Title: Mesocricetus auratus Hdhd5 (Haloacid dehalogenase-like hydrolase domain-containing 5 isoform X1)

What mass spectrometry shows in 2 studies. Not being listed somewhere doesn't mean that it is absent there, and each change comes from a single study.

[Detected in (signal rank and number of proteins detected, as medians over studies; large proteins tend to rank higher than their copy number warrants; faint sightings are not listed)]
inferior colliculus | rank 2700 of 5000 (1 study)
BHK-21 cells | rank 3600 of 7000 (1 study)

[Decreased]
hamster BHK-21 fibroblast cells | 4 °C cold exposure vs 37 °C | 1.5-fold (n=4)